# Alzheimer's disease versus cognitively healthy controls: proteins in ultracentrifuged plasma extracellular vesicles from humans

Extracellular vesicles were pelleted by ultracentrifugation from platelet-free citrated plasma. The donors were clinically diagnosed Alzheimer's disease patients and cognitively healthy controls, and the two sets of pellets were compared by label-free proteomics. The controls were blood-bank donors and were somewhat younger than the patients. Ultracentrifuged plasma pellets also contain abundant soluble plasma proteins besides vesicles.

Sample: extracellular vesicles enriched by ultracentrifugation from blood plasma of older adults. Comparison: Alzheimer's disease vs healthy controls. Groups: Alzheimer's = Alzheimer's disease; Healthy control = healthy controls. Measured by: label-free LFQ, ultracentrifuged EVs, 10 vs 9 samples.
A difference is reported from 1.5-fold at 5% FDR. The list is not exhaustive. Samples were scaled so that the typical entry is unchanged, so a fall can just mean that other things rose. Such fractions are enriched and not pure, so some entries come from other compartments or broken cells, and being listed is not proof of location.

Of 357 proteins compared, 1 was higher and none lower in “Alzheimer's” than in “Healthy control”.

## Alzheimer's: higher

| gene | protein name | factor | consistent replicates |
| --- | --- | --- | --- |
| ORM2 | Alpha-1-acid glycoprotein 2 | 7.7x | 10/10 |

One protein passing the significance threshold is alpha-1-acid glycoprotein 2 (orosomucoid 2), which is higher in the Alzheimer's group. It is an acute-phase glycoprotein secreted by the liver, and in plasma pellets it may be co-isolated soluble protein rather than true vesicle cargo. The cohort is small, and the controls were younger donors recruited from a blood bank, so age or recruitment source could contribute.